**Os04g0457000 Chlorophyll a-b binding protein, chloroplastic, Oryza sativa**

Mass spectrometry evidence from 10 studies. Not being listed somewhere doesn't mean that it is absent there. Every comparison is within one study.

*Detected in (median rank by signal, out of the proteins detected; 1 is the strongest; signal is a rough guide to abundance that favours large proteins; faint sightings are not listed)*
• leaf	#120 of 6800 (6 studies, 20 to 850)
• leaf (Oryza sativa with Schizotetranychus oryzae)	#35 of 510 (1 study)
• shoot (Oryza sativa with Rhizoctonia solani)	#170 of 4300 (1 study)
• shoot	#180 of 4300 (1 study)
• seedling	#380 of 4200 (1 study)

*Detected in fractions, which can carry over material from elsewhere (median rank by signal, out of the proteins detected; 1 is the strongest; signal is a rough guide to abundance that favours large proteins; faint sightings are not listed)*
• shoot, extracellular vesicles (Oryza sativa with Rhizoctonia solani)	#16 of 3300 (1 study)
• shoot, extracellular vesicles	#43 of 3900 (1 study)
• chloroplasts, membranes	#23 of 440 (1 study)
• leaf, plasma membrane	#540 of 2000 (1 study)

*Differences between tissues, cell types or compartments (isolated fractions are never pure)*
• seed vs leaf, in Oryza sativa: 35x lower (n=3)